== TGM2 – Protein-glutamine gamma-glutamyltransferase 2 in Equus caballus ==

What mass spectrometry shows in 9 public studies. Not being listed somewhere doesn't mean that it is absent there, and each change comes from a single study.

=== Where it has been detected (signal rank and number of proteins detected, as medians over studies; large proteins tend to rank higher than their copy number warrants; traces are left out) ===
• left ventricle [rank 170 of 3600 (2 studies, 100 to 250)]
• right ventricle [rank 350 of 4600 (1 study)]
• right atrium [rank 340 of 3900 (2 studies, 310 to 370)]
• left atrium [rank 310 of 3100 (3 studies, 290 to 330)]
• dental pulp [rank 180 of 880 (1 study)]
• articular cartilage [rank 630 of 3000 (1 study)]
• myofibroblasts [rank 720 of 3200 (1 study)]
• synovial fluid [rank 460 of 670 (1 study)]
• deep digital flexor tendon [rank 1200 of 3900 (1 study)]
• superficial digital flexor tendon [rank 1900 of 4600 (1 study)]
• endometrium [rank 1300 of 2000 (1 study)]
• common digital extensor tendon [rank 2500 of 3800 (1 study)]

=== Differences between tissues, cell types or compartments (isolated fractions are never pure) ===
• deep digital flexor tendon vs common digital extensor tendon [Equus caballus]: 2.9× higher (n=19)